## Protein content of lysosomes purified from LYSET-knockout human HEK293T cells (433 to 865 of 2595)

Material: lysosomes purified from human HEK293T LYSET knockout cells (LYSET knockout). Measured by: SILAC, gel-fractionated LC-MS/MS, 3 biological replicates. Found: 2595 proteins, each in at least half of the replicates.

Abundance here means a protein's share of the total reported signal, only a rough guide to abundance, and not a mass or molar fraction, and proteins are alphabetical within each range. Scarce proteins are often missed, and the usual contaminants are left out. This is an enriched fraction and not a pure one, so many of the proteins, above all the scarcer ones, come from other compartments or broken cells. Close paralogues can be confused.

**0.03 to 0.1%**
gene,description,annotated_in
ABHD17B,Alpha/beta hydrolase domain-containing protein 17B,cell membrane and recycling endosome membrane
ACSL4,Long-chain-fatty-acid--CoA ligase 4,mitochondrion and peroxisome
ACTBL2,Beta-actin-like protein 2,cytoplasm and cytoskeleton
ACTR3,Actin-related protein 3,cytoplasm and cytoskeleton
ACVR2A,Activin receptor type-2A,cell membrane
ADIPOR1,Adiponectin receptor protein 1,cell membrane
AGTRAP,Type-1 angiotensin II receptor-associated protein,endoplasmic reticulum and Golgi
AMOT,Angiomotin,cell junction and tight junction
ANTXR1,Anthrax toxin receptor 1,cell membrane and cell projection
ANXA6,Annexin A6,cytoplasm and melanosome
AP1B1,AP-1 complex subunit beta-1,Golgi and cytoplasmic vesicle
APH1A,Gamma-secretase subunit APH-1A,endoplasmic reticulum and Golgi
ASAH1,Acid ceramidase,lysosome and secreted
ASNS,Asparagine synthetase [glutamine-hydrolyzing],
ATIC,Bifunctional purine biosynthesis protein ATIC,cytoplasm and cytosol
ATP11C,Phospholipid-transporting ATPase IG,cell membrane and endoplasmic reticulum
ATP2B1,Plasma membrane calcium-transporting ATPase 1,cell membrane and basolateral cell membrane
BACE2,Beta-secretase 2,cell membrane and Golgi
BMPR2,Bone morphogenetic protein receptor type-2,cell membrane
BRCA2,Breast cancer type 2 susceptibility protein,nucleus and cytoplasm
BROX,BRO1 domain-containing protein BROX,nucleus
CA2,Carbonic anhydrase 2,cytoplasm and cell membrane
CALCOCO1,Calcium-binding and coiled-coil domain-containing protein 1,cytoplasm and nucleus
CCDC47,PAT complex subunit CCDC47,endoplasmic reticulum and rough endoplasmic reticulum membrane
CD81,CD81 antigen,cell membrane and basolateral cell membrane
CLIC1,Chloride intracellular channel protein 1,nucleus and cytoplasm
COPB2,Coatomer subunit beta',cytoplasm and cytosol
CPVL,Probable serine carboxypeptidase CPVL,
CSE1L,Exportin-2,cytoplasm and nucleus
CSNK2A1,Casein kinase II subunit alpha,nucleus
CTNNB1,Catenin beta-1,cytoplasm and nucleus
CUX1,Protein CASP,Golgi
CYP51A1,Lanosterol 14-alpha demethylase,endoplasmic reticulum and microsome membrane
DIP2B,Disco-interacting protein 2 homolog B,cell projection and dendrite
DLD,"Dihydrolipoyl dehydrogenase, mitochondrial",mitochondrion and nucleus
DYNC1H1,Cytoplasmic dynein 1 heavy chain 1,cytoplasm and cytoskeleton
EEF1B2,Elongation factor 1-beta,
EIF5A,Eukaryotic translation initiation factor 5A-1,cytoplasm and nucleus
EPHA3,Ephrin type-A receptor 3,cell membrane and secreted
EPHB2,Ephrin type-B receptor 2,cell membrane and cell projection
EPHB4,Ephrin type-B receptor 4,cell membrane
ERLIN1,Erlin-1,endoplasmic reticulum
ERO1A,ERO1-like protein alpha,endoplasmic reticulum and Golgi
ERP44,Endoplasmic reticulum resident protein 44,endoplasmic reticulum
FGFR1,Fibroblast growth factor receptor 1,cell membrane and nucleus
FKBP10,Peptidyl-prolyl cis-trans isomerase FKBP10,endoplasmic reticulum
FKBP4,Peptidyl-prolyl cis-trans isomerase FKBP4,cytoplasm and cytosol
FTSJ1,tRNA (cytidine(32)/guanosine(34)-2'-O)-methyltransferase,cytoplasm and nucleus
FUCA1,Tissue alpha-L-fucosidase,lysosome
GALNT2,Polypeptide N-acetylgalactosaminyltransferase 2,Golgi and secreted
GDI1,Rab GDP dissociation inhibitor alpha,cytoplasm and Golgi
GLT8D1,Glycosyltransferase 8 domain-containing protein 1,membrane
GNAI1,Guanine nucleotide-binding protein G(i) subunit alpha-1,nucleus and cytoplasm
GPC4,Glypican-4,cell membrane and secreted
GRB2,Growth factor receptor-bound protein 2,nucleus and cytoplasm
GSTP1,Glutathione S-transferase P,cytoplasm and mitochondrion
HADHB,"Trifunctional enzyme subunit beta, mitochondrial",mitochondrion and endoplasmic reticulum
HEXA,Beta-hexosaminidase subunit alpha,lysosome
HS6ST2,Heparan-sulfate 6-O-sulfotransferase 2,membrane
HSPH1,Heat shock protein 105 kDa,cytoplasm
IRGQ,Immunity-related GTPase family Q protein,lysosome and cytoplasmic vesicle
IST1,IST1 homolog,cytoplasmic vesicle and cytoplasm
ITCH,E3 ubiquitin-protein ligase Itchy homolog,cell membrane and cytoplasm
ITGB1,Integrin beta-1,cell membrane and cell projection
JAK1,Tyrosine-protein kinase JAK1,endomembrane system
KEAP1,Kelch-like ECH-associated protein 1,cytoplasm and nucleus
KIT,Mast/stem cell growth factor receptor Kit,cell membrane and cytoplasm
LAMTOR4,Ragulator complex protein LAMTOR4,lysosome
LMNA,Prelamin-A/C,nucleus and nucleoplasm
LMNB1,Lamin-B1,nucleus
LRRC8A,Volume-regulated anion channel subunit LRRC8A,cell membrane and lysosome
MFF,Mitochondrial fission factor,mitochondrion and peroxisome
MFSD8,Major facilitator superfamily domain-containing protein 8,endosome membrane and lysosome
MSN,Moesin,cell membrane and cytoplasm
MYL12B,Myosin regulatory light chain 12B,
MYL6,Myosin light polypeptide 6,
NCR3LG1,Natural cytotoxicity triggering receptor 3 ligand 1,cell membrane
NPC2,NPC intracellular cholesterol transporter 2,secreted and endoplasmic reticulum
NPEPPS,Puromycin-sensitive aminopeptidase,cytoplasm and cytosol
NPM1,Nucleophosmin,nucleus and nucleolus
NPTN,Neuroplastin,cell membrane and postsynaptic density
OSTM1,Osteopetrosis-associated transmembrane protein 1,lysosome
P3H1,Prolyl 3-hydroxylase 1,endoplasmic reticulum and secreted
PA2G4,Proliferation-associated protein 2G4,cytoplasm and nucleus
PCBP2,Poly(rC)-binding protein 2,nucleus and cytoplasm
PCYOX1,Prenylcysteine oxidase 1,lysosome
PDHB,"Pyruvate dehydrogenase E1 component subunit beta, mitochondrial",mitochondrion
PGD,"6-phosphogluconate dehydrogenase, decarboxylating",cytoplasm
PLEKHH3,Pleckstrin homology domain-containing family H member 3,
PLPP3,Phospholipid phosphatase 3,cell membrane and basolateral cell membrane
POR,NADPH--cytochrome P450 reductase,endoplasmic reticulum
PRC1,Protein regulator of cytokinesis 1,nucleus and cytoplasm
PSMB1,Proteasome subunit beta type-1,cytoplasm and nucleus
PSMC3,26S proteasome regulatory subunit 6A,cytoplasm and nucleus
PTGFRN,Prostaglandin F2 receptor negative regulator,endoplasmic reticulum and Golgi
PYGL,"Glycogen phosphorylase, liver form",cytoplasm and cytosol
RAB21,Ras-related protein Rab-21,endoplasmic reticulum and Golgi
RAB5B,Ras-related protein Rab-5B,cell membrane and early endosome membrane
RAB8A,Ras-related protein Rab-8A,cell membrane and Golgi
RAC1,Ras-related C3 botulinum toxin substrate 1,cell membrane and melanosome
RAC3,Ras-related C3 botulinum toxin substrate 3,cytoplasm and endomembrane system
RAN,GTP-binding nuclear protein Ran,nucleus and cytoplasm
RDH14,Retinol dehydrogenase 14,
RNASET2,Ribonuclease T2,secreted and lysosome
RNF13,E3 ubiquitin-protein ligase RNF13,endoplasmic reticulum and late endosome membrane
RP2,Protein XRP2,cell membrane and cell projection
RPS3,Small ribosomal subunit protein uS3,cytoplasm and nucleus
RPS4X,"Small ribosomal subunit protein eS4, X isoform",cytoplasm and nucleus
RTN4,Reticulon-4,endoplasmic reticulum and cell membrane
SAR1A,Small COPII coat GTPase SAR1A,endoplasmic reticulum and Golgi
SCAMP1,Secretory carrier-associated membrane protein 1,Golgi and recycling endosome membrane
SCAMP2,Secretory carrier-associated membrane protein 2,Golgi and recycling endosome membrane
SCPEP1,Retinoid-inducible serine carboxypeptidase,secreted
SEMA6A,Semaphorin-6A,cell membrane
SERPINE2,Glia-derived nexin,secreted and extracellular space
SLC12A2,Solute carrier family 12 member 2,basolateral cell membrane
SLC15A4,Solute carrier family 15 member 4,lysosome and endosome membrane
SLC1A3,Excitatory amino acid transporter 1,cell membrane
SLC26A11,Sodium-independent sulfate anion transporter,cell membrane and lysosome
SLC49A4,Solute carrier family 49 member 4,lysosome
SNAP29,Synaptosomal-associated protein 29,cytoplasm and Golgi
SRPRB,Signal recognition particle receptor subunit beta,endoplasmic reticulum
SSBP1,"Single-stranded DNA-binding protein, mitochondrial",mitochondrion
SSR1,Translocon-associated protein subunit alpha,endoplasmic reticulum
STT3A,Dolichyl-diphosphooligosaccharide--protein glycosyltransferase subunit STT3A,endoplasmic reticulum
STX10,Syntaxin-10,Golgi
TARS1,"Threonine--tRNA ligase 1, cytoplasmic",cytoplasm
TBC1D15,TBC1 domain family member 15,cytoplasm
TLN1,Talin-1,cell projection and ruffle membrane
TM9SF3,Transmembrane 9 superfamily member 3,membrane
TM9SF4,Transmembrane 9 superfamily member 4,membrane and Golgi
TMEM184C,Transmembrane protein 184C,membrane
TMEM185A,Transmembrane protein 185A,cell projection and dendrite
TMEM30A,Cell cycle control protein 50A,membrane and cell membrane
TMEM33,Transmembrane protein 33,endoplasmic reticulum and melanosome
TMEM43,Transmembrane protein 43,endoplasmic reticulum and nucleus
TNFRSF21,Tumor necrosis factor receptor superfamily member 21,cell membrane
TPBG,Trophoblast glycoprotein,cell membrane
TPM3,Tropomyosin alpha-3 chain,cytoplasm and cytoskeleton
TPP1,Tripeptidyl-peptidase 1,lysosome and melanosome
UGCG,Ceramide glucosyltransferase,Golgi
UQCRC2,"Cytochrome b-c1 complex subunit 2, mitochondrial",mitochondrion
VCL,Vinculin,cell membrane and cell junction
VPS26A,Vacuolar protein sorting-associated protein 26A,cytoplasm and endosome membrane
WDR41,WD repeat-containing protein 41,cytoplasm
WWP2,NEDD4-like E3 ubiquitin-protein ligase WWP2,nucleus
YIPF3,Protein YIPF3,cell membrane and cytoplasm
YKT6,Synaptobrevin homolog YKT6,cytoplasm and cytosol
YWHAG,14-3-3 protein gamma,cytoplasm and cytosol
YWHAH,14-3-3 protein eta,
ZMPSTE24,CAAX prenyl protease 1 homolog,endoplasmic reticulum and nucleus

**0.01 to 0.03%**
gene,description,annotated_in
AAAS,Aladin,nucleus and nuclear pore complex
AARS1,"Alanine--tRNA ligase, cytoplasmic",cytoplasm and nucleus
ABCC10,ATP-binding cassette sub-family C member 10,cell membrane and basolateral cell membrane
ABCD4,Lysosomal cobalamin transporter ABCD4,endoplasmic reticulum and lysosome
ABCE1,ATP-binding cassette sub-family E member 1,cytoplasm and mitochondrion
ACADM,"Medium-chain specific acyl-CoA dehydrogenase, mitochondrial",mitochondrion
ACBD3,Golgi resident protein GCP60,Golgi and mitochondrion
ACSL3,Fatty acid CoA ligase Acsl3,mitochondrion and peroxisome
ACTN1,Alpha-actinin-1,cytoplasm and cytoskeleton
ADGRL2,Adhesion G protein-coupled receptor L2,postsynaptic cell membrane
AFDN,Afadin,cell junction and adherens junction
AGPS,"Alkyldihydroxyacetonephosphate synthase, peroxisomal",peroxisome
AHSA1,Activator of 90 kDa heat shock protein ATPase homolog 1,cytoplasm and cytosol
AIFM1,"Apoptosis-inducing factor 1, mitochondrial",mitochondrion and cytoplasm
AK2,"Adenylate kinase 2, mitochondrial",mitochondrion
ALCAM,CD166 antigen,cell membrane and cell projection
ALDH3A2,Aldehyde dehydrogenase family 3 member A2,microsome membrane and endoplasmic reticulum
ALDOC,Fructose-bisphosphate aldolase C,
ANKRD46,Ankyrin repeat domain-containing protein 46,membrane
ARCN1,Coatomer subunit delta,cytoplasm and Golgi
ARF5,ADP-ribosylation factor 5,Golgi and cytoplasm
ARL13B,ADP-ribosylation factor-like protein 13B,cell projection and cilium membrane
ARRDC1,Arrestin domain-containing protein 1,cell membrane
ATP2A1,Sarcoplasmic/endoplasmic reticulum calcium ATPase 1,endoplasmic reticulum and sarcoplasmic reticulum membrane
ATP5PO,"ATP synthase peripheral stalk subunit OSCP, mitochondrial",mitochondrion
ATP8A1,Phospholipid-transporting ATPase IA,cytoplasmic vesicle and secretory vesicle
ATRN,Attractin,cell membrane and secreted
ATXN10,Ataxin-10,cytoplasm and perinuclear region
AUP1,Lipid droplet-regulating VLDL assembly factor AUP1,endoplasmic reticulum and lipid droplet
BAG3,BAG family molecular chaperone regulator 3,nucleus and cytoplasm
BLMH,Bleomycin hydrolase,cytoplasm and cytoplasmic granule
BPNT2,"Golgi-resident adenosine 3',5'-bisphosphate 3'-phosphatase",Golgi
CAB39,Calcium-binding protein 39,cytoplasm
CACYBP,Calcyclin-binding protein,nucleus and cytoplasm
CAD,Multifunctional protein CAD,cytoplasm and nucleus
CANT1,Soluble calcium-activated nucleotidase 1,endoplasmic reticulum and Golgi
CAPZA1,F-actin-capping protein subunit alpha-1,cytoplasm and cytoskeleton
CAPZB,F-actin-capping protein subunit beta,cytoplasm and cytoskeleton
CAT,Catalase,peroxisome
CD276,CD276 antigen,membrane
CD46,Membrane cofactor protein,
CDC123,Translation initiation factor eIF2 assembly protein,cytoplasm
CDC37,Hsp90 co-chaperone Cdc37,cytoplasm
CEP290,Centrosomal protein of 290 kDa,cytoplasm and cytoskeleton
CERK,Ceramide kinase,cytoplasm and cell membrane
CHIC2,Cysteine-rich hydrophobic domain-containing protein 2,cell membrane and cytoplasmic vesicle
CHMP2B,Charged multivesicular body protein 2b,cytoplasm and cytosol
CHMP6,Charged multivesicular body protein 6,endomembrane system and endosome membrane
CHP1,Calcineurin B homologous protein 1,nucleus and cytoplasm
CIT,Citron Rho-interacting kinase,cytoplasm
CKAP5,Cytoskeleton-associated protein 5,cytoplasm and cytoskeleton
CKMT1A,"Creatine kinase U-type, mitochondrial",mitochondrion
CLDND1,Claudin domain-containing protein 1,cell junction and tight junction
CLIC4,Chloride intracellular channel protein 4,cytoplasm and cytoskeleton
CMIP,C-Maf-inducing protein,nucleus and cytoplasm
COLGALT1,Procollagen galactosyltransferase 1,endoplasmic reticulum
CPNE3,Copine-3,nucleus and cytoplasm
CRKL,Crk-like protein,
CRTAP,Cartilage-associated protein,secreted and extracellular space
CSNK1A1,Casein kinase I isoform alpha,cytoplasm and cytoskeleton
CSNK1E,Casein kinase I isoform epsilon,cytoplasm and nucleus
CSNK1G3,Casein kinase I isoform gamma-3,cytoplasm
CTNNA2,Catenin alpha-2,cell membrane and cytoplasm
CTNND1,Catenin delta-1,cell junction and adherens junction
CTNS,Cystinosin,lysosome and melanosome membrane
CTPS1,CTP synthase 1,cytoplasm and cytosol
CTSB,Cathepsin B,lysosome and melanosome
CTTN,Src substrate cortactin,cytoplasm and cytoskeleton
CYCS,Cytochrome c,mitochondrion
CYSTM1,Cysteine-rich and transmembrane domain-containing protein 1,membrane
DAAM1,Disheveled-associated activator of morphogenesis 1,cytoplasm and cytoskeleton
DHCR24,Delta(24)-sterol reductase,endoplasmic reticulum and Golgi
DHCR7,7-dehydrocholesterol reductase,endoplasmic reticulum
DNAJA2,DnaJ homolog subfamily A member 2,membrane
DNAJB6,DnaJ homolog subfamily B member 6,cytoplasm and perinuclear region
DNM2,Dynamin-2,cytoplasm and cytoskeleton
EGFR,Epidermal growth factor receptor,cell membrane and endoplasmic reticulum
EIF3E,Eukaryotic translation initiation factor 3 subunit E,cytoplasm and nucleus
EIF3F,Eukaryotic translation initiation factor 3 subunit F,cytoplasm
EIF4A3,Eukaryotic initiation factor 4A-III,nucleus and cytoplasm
EMC1,ER membrane protein complex subunit 1,endoplasmic reticulum
EMC2,ER membrane protein complex subunit 2,endoplasmic reticulum
ENPP4,Bis(5'-adenosyl)-triphosphatase ENPP4,cell membrane
ESYT1,Extended synaptotagmin-1,endoplasmic reticulum and cell membrane
ETFB,Electron transfer flavoprotein subunit beta,mitochondrion
F11R,Junctional adhesion molecule A,cell junction and tight junction
FAF2,FAS-associated factor 2,cytoplasm and lipid droplet
FAM3C,Protein FAM3C,secreted and cytoplasmic vesicle
FAT1,Protocadherin Fat 1,cell membrane and nucleus
FGFR2,Fibroblast growth factor receptor 2,cell membrane and Golgi
FGFR4,Fibroblast growth factor receptor 4,cell membrane and endosome
FLNB,Filamin-B,cytoplasm and cell cortex
GART,Trifunctional purine biosynthetic protein adenosine-3,
GFM1,"Elongation factor G, mitochondrial",mitochondrion
GIPC1,PDZ domain-containing protein GIPC1,cytoplasm and membrane
GLRX3,Glutaredoxin-3,cytoplasm and cytosol
GLUD1,"Glutamate dehydrogenase 1, mitochondrial",mitochondrion and endoplasmic reticulum
GNG5,Guanine nucleotide-binding protein G(I)/G(S)/G(O) subunit gamma-5,cell membrane
GOLGA5,Golgin subfamily A member 5,Golgi
GRN,Progranulin,secreted and lysosome
HADH,"Hydroxyacyl-coenzyme A dehydrogenase, mitochondrial",mitochondrion
HDHD5,Haloacid dehalogenase-like hydrolase domain-containing 5,
HGS,Hepatocyte growth factor-regulated tyrosine kinase substrate,cytoplasm and early endosome membrane
HGSNAT,Heparan-alpha-glucosaminide N-acetyltransferase,lysosome
HNRNPC,Heterogeneous nuclear ribonucleoproteins C1/C2,nucleus
HNRNPK,Heterogeneous nuclear ribonucleoprotein K,cytoplasm and nucleus
HPRT1,Hypoxanthine-guanine phosphoribosyltransferase,cytoplasm
HS2ST1,Heparan sulfate 2-O-sulfotransferase 1,Golgi
HSD17B10,3-hydroxyacyl-CoA dehydrogenase type-2,mitochondrion
HSPA13,Heat shock 70 kDa protein 13,microsome and endoplasmic reticulum
IDH3A,"Isocitrate dehydrogenase [NAD] subunit alpha, mitochondrial",mitochondrion
IKBIP,Inhibitor of nuclear factor kappa-B kinase-interacting protein,endoplasmic reticulum
IL17RA,Interleukin-17 receptor A,cell membrane and secreted
ILVBL,2-hydroxyacyl-CoA lyase 2,endoplasmic reticulum
KIF14,Kinesin-like protein KIF14,nucleus and cytoplasm
KIF1A,Kinesin-like protein KIF1A,cytoplasm and cytoskeleton
KIF4A,Chromosome-associated kinesin KIF4A,nucleus and cytoplasm
KLHL9,Kelch-like protein 9,
LAMC1,Laminin subunit gamma-1,secreted and extracellular space
LAMTOR5,Ragulator complex protein LAMTOR5,lysosome and cytoplasm
LAPTM4B,Lysosomal-associated transmembrane protein 4B,endomembrane system and late endosome membrane
LDLR,Low-density lipoprotein receptor,cell membrane and membrane
LEMD2,LEM domain-containing protein 2,nucleus and cytoplasm
LGR4,Leucine-rich repeat-containing G-protein coupled receptor 4,cell membrane
LMNB2,Lamin-B2,nucleus
LRIG3,Leucine-rich repeats and immunoglobulin-like domains protein 3,cell membrane and cytoplasmic vesicle membrane
LRPAP1,Alpha-2-macroglobulin receptor-associated protein,rough endoplasmic reticulum lumen and endoplasmic reticulum
LYN,Tyrosine-protein kinase Lyn,cell membrane and nucleus
MACROH2A1,Core histone macro-H2A.1,nucleus and chromosome
MAN2B1,Lysosomal alpha-mannosidase,lysosome
MAP4K4,Mitogen-activated protein kinase kinase kinase kinase 4,
MAT2A,S-adenosylmethionine synthase isoform type-2,
MBLAC2,Acyl-coenzyme A thioesterase MBLAC2,endoplasmic reticulum and cell membrane
MDH1,"Malate dehydrogenase, cytoplasmic",cytoplasm and cytosol
MET,Hepatocyte growth factor receptor,membrane and secreted
MGRN1,E3 ubiquitin-protein ligase MGRN1,early endosome and cytoplasm
MGST2,Microsomal glutathione S-transferase 2,endoplasmic reticulum and microsome membrane
MON1B,Vacuolar fusion protein MON1 homolog B,
MTHFD1L,"Monofunctional C1-tetrahydrofolate synthase, mitochondrial",mitochondrion
MTHFD2,"Bifunctional methylenetetrahydrofolate dehydrogenase/cyclohydrolase, mitochondrial",mitochondrion
MYADM,Myeloid-associated differentiation marker,membrane
NAPG,Gamma-soluble NSF attachment protein,membrane and Golgi
NECTIN2,Nectin-2,cell membrane
NEFL,Neurofilament light polypeptide,cell projection and axon
NENF,Neudesin,secreted and extracellular space
NETO2,Neuropilin and tolloid-like protein 2,membrane
NHERF1,Na(+)/H(+) exchange regulatory cofactor NHE-RF1,cytoplasm and apical cell membrane
NOTCH1,Neurogenic locus notch homolog protein 1,cell membrane and late endosome membrane
NRP1,Neuropilin-1,secreted and mitochondrion
NUCB2,Nucleobindin-2,Golgi and membrane
NUP210,Nuclear pore membrane glycoprotein 210,nucleus and nuclear pore complex
OLA1,Obg-like ATPase 1,cytoplasm and nucleus
P4HA1,Prolyl 4-hydroxylase subunit alpha-1,endoplasmic reticulum
PABPC1,Polyadenylate-binding protein 1,cytoplasm and stress granule
PCM1,Pericentriolar material 1 protein,cytoplasm and cytoskeleton
PCMT1,Protein-L-isoaspartate(D-aspartate) O-methyltransferase,cytoplasm and cytosol
PCNA,Proliferating cell nuclear antigen,nucleus
PDHA1,"Pyruvate dehydrogenase E1 component subunit alpha, somatic form, mitochondrial",mitochondrion
PDXDC1,Pyridoxal-dependent decarboxylase domain-containing protein 1,
PGRMC2,Membrane-associated progesterone receptor component 2,membrane and nucleus
PIK3R2,Phosphatidylinositol 3-kinase regulatory subunit beta,
PLA2G7,Platelet-activating factor acetylhydrolase,secreted and extracellular space
PLBD2,Putative phospholipase B-like 2,lysosome
PLEKHB2,Pleckstrin homology domain-containing family B member 2,
PLK1,Serine/threonine-protein kinase PLK1,nucleus and chromosome
PLOD1,"Procollagen-lysine,2-oxoglutarate 5-dioxygenase 1",rough endoplasmic reticulum membrane
PLXNA2,Plexin-A2,cell membrane
PLXNB2,Plexin-B2,cell membrane
POFUT1,GDP-fucose protein O-fucosyltransferase 1,endoplasmic reticulum
PPA1,Inorganic pyrophosphatase,cytoplasm
PRCP,Lysosomal Pro-X carboxypeptidase,lysosome
PRDX6,Peroxiredoxin-6,cytoplasm and lysosome
PRKAR2A,cAMP-dependent protein kinase type II-alpha regulatory subunit,cytoplasm and cell membrane
PRKDC,DNA-dependent protein kinase catalytic subunit,nucleus and nucleolus
PRMT1,Protein arginine N-methyltransferase 1,nucleus and nucleoplasm
PSEN2,Presenilin-2,endoplasmic reticulum and Golgi
PSMA1,Proteasome subunit alpha type-1,cytoplasm and nucleus
PSMA4,Proteasome subunit alpha type-4,cytoplasm and nucleus
PSMA5,Proteasome subunit alpha type-5,cytoplasm and nucleus
PSMA7,Proteasome subunit alpha type-7,cytoplasm and nucleus
PSMC2,26S proteasome regulatory subunit 7,cytoplasm
PSMD11,26S proteasome non-ATPase regulatory subunit 11,nucleus and cytoplasm
PSMD12,26S proteasome non-ATPase regulatory subunit 12,
PTPRA,Receptor-type tyrosine-protein phosphatase alpha,cell membrane and cell junction
PTPRD,Receptor-type tyrosine-protein phosphatase delta,membrane
PTTG1IP,Pituitary tumor-transforming gene 1 protein-interacting protein,membrane and cytoplasm
QARS1,Glutamine--tRNA ligase,cytoplasm and cytosol
RAB18,Ras-related protein Rab-18,endoplasmic reticulum and Golgi
RAB1B,Ras-related protein Rab-1B,cytoplasm and membrane
RAB3GAP2,Rab3 GTPase-activating protein non-catalytic subunit,cytoplasm and endoplasmic reticulum
RACK1,Small ribosomal subunit protein RACK1,cell membrane and cytoplasm
RAP2B,Ras-related protein Rap-2b,recycling endosome membrane
RARS1,"Arginine--tRNA ligase, cytoplasmic",cytoplasm and cytosol
RBMX,"RNA-binding motif protein, X chromosome",nucleus
RCC1,Regulator of chromosome condensation,nucleus and chromosome
RDH11,Retinol dehydrogenase 11,endoplasmic reticulum
RELT,Tumor necrosis factor receptor superfamily member 19L,cell membrane and cytoplasm
RHEB,GTP-binding protein Rheb,endomembrane system and lysosome
RHOC,Rho-related GTP-binding protein RhoC,cell membrane and cleavage furrow
RHOG,Rho-related GTP-binding protein RhoG,cell membrane
RHOT2,Mitochondrial Rho GTPase 2,mitochondrion
RNF128,E3 ubiquitin-protein ligase RNF128,cytoplasm and endomembrane system
RNF167,E3 ubiquitin-protein ligase RNF167,lysosome and endosome membrane
RPL11,Large ribosomal subunit protein uL5,nucleus and nucleolus
RPL13,Large ribosomal subunit protein eL13,cytoplasm
RPL13A,Large ribosomal subunit protein uL13,cytoplasm
RPL18,Large ribosomal subunit protein eL18,cytoplasm and cytosol
RPL4,Large ribosomal subunit protein uL4,cytoplasm
RPL7,Large ribosomal subunit protein uL30,cytoplasm
RPL7A,Large ribosomal subunit protein eL8,cytoplasm
RPS18,Small ribosomal subunit protein uS13,cytoplasm
RPS2,Small ribosomal subunit protein uS5,cytoplasm and nucleus
RPS3A,Small ribosomal subunit protein eS1,cytoplasm and nucleus
RPS8,Small ribosomal subunit protein eS8,cytoplasm and membrane
RPS9,Small ribosomal subunit protein uS4,cytoplasm and nucleus
RRAGC,Ras-related GTP-binding protein C,cytoplasm and nucleus
RRM2,Ribonucleoside-diphosphate reductase subunit M2,cytoplasm and nucleus
RTN3,Reticulon-3,endoplasmic reticulum and Golgi
RUVBL1,RuvB-like 1,nucleus and nucleoplasm
SCD,Stearoyl-CoA desaturase,endoplasmic reticulum
SCFD1,Sec1 family domain-containing protein 1,cytoplasm and endoplasmic reticulum
SEC61A1,Protein transport protein Sec61 subunit alpha isoform 1,endoplasmic reticulum
SEC63,Translocation protein SEC63 homolog,endoplasmic reticulum
SEPTIN2,Septin-2,cytoplasm and cytoskeleton
SEPTIN7,Septin-7,cytoplasm and chromosome
SERINC3,Serine incorporator 3,cell membrane and Golgi
SFXN1,Sideroflexin-1,mitochondrion
SH3GLB1,Endophilin-B1,cytoplasm and Golgi
SLC12A9,Solute carrier family 12 member 9,cell membrane and lysosome
SLC17A5,Sialin,basolateral cell membrane and cytoplasmic vesicle
SLC18B1,MFS-type transporter SLC18B1,cytoplasmic vesicle and secretory vesicle membrane
SLC25A13,"Electrogenic aspartate/glutamate antiporter SLC25A13, mitochondrial",mitochondrion
SLC25A6,ADP/ATP translocase 3,mitochondrion and membrane
SLC27A4,Long-chain fatty acid transport protein 4,endoplasmic reticulum
SLC30A1,Proton-coupled zinc antiporter SLC30A1,cell membrane and basolateral cell membrane
SLC35B2,Adenosine 3'-phospho 5'-phosphosulfate transporter 1,Golgi
SLC35F6,Solute carrier family 35 member F6,mitochondrion and lysosome
SLC6A8,Sodium- and chloride-dependent creatine transporter 1,cell membrane and apical cell membrane
SNAPIN,SNARE-associated protein Snapin,membrane and cytoplasm
SND1,Staphylococcal nuclease domain-containing protein 1,cytoplasm and nucleus
SNX11,Sorting nexin-11,cell membrane and endosome
SNX17,Sorting nexin-17,cytoplasm and early endosome
SNX27,Sorting nexin-27,early endosome membrane and cytoplasm
SNX5,Sorting nexin-5,endosome and early endosome
SOD1,Superoxide dismutase [Cu-Zn],cytoplasm and nucleus
SORT1,Sortilin,Golgi and endosome membrane
SPPL2A,Signal peptide peptidase-like 2A,late endosome membrane and lysosome
SPRY2,Protein sprouty homolog 2,cytoplasm and cytoskeleton
STARD3,StAR-related lipid transfer protein 3,late endosome membrane
STMN1,Stathmin,cytoplasm and cytoskeleton
STMN3,Stathmin-3,Golgi and cell projection
SUCLG2,"Succinate--CoA ligase [GDP-forming] subunit beta, mitochondrial",mitochondrion
SYAP1,Synapse-associated protein 1,cytoplasm and perinuclear region
SYNGR1,Synaptogyrin-1,cytoplasmic vesicle and secretory vesicle
TEX264,Testis-expressed protein 264,endoplasmic reticulum and cytoplasmic vesicle
TIMM44,Mitochondrial import inner membrane translocase subunit TIM44,mitochondrion
TJP1,Tight junction protein 1,cell membrane and cell junction
TKT,Transketolase,
TMED9,Transmembrane emp24 domain-containing protein 9,endoplasmic reticulum and Golgi
TMEM106C,Transmembrane protein 106C,endoplasmic reticulum and membrane
TMEM109,Voltage-gated monoatomic cation channel TMEM109,nucleus and endoplasmic reticulum
TMEM268,Transmembrane protein 268,cell membrane
TMF1,TATA element modulatory factor,cytoplasm and nucleus
TMPO,"Lamina-associated polypeptide 2, isoforms beta/gamma",nucleus and cytoplasm
TNPO1,Transportin-1,cytoplasm and nucleus
TOLLIP,Toll-interacting protein,cytoplasm and endosome
TOM1L1,TOM1-like protein 1,Golgi and endosome membrane
TPM4,Tropomyosin alpha-4 chain,cytoplasm and cytoskeleton
TSPAN10,Tetraspanin-10,cell membrane
TXLNA,Alpha-taxilin,
UBE2N,Ubiquitin-conjugating enzyme E2 N,nucleus and cytoplasm
UBL3,Ubiquitin-like protein 3,cell membrane
UGGT1,UDP-glucose:glycoprotein glucosyltransferase 1,endoplasmic reticulum
UNC5C,Netrin receptor UNC5C,cell membrane and cell surface
UQCRC1,"Cytochrome b-c1 complex subunit 1, mitochondrial",mitochondrion
VAMP3,Vesicle-associated membrane protein 3,early endosome membrane and recycling endosome membrane
VAMP8,Vesicle-associated membrane protein 8,lysosome and early endosome membrane
VPS28,Vacuolar protein sorting-associated protein 28 homolog,cell membrane and late endosome membrane
WLS,Protein wntless homolog,Golgi and cytoplasmic vesicle membrane
XPR1,Solute carrier family 53 member 1,cell membrane
YIPF4,Protein YIPF4,Golgi
ZFYVE27,Protrudin,recycling endosome membrane and endoplasmic reticulum